## MGAL_10B062376 – V-type H+-transporting ATPase subunit E, Mytilus galloprovincialis [A0A8B6C2G0]

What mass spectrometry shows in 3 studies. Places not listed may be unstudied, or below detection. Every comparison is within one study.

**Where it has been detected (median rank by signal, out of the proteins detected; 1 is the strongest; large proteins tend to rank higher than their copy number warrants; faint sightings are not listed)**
gill — rank 560 of 3600 (1 study)
hemocytes — rank 400 of 1100 (1 study)
oocytes — rank 750 of 2700 (1 study)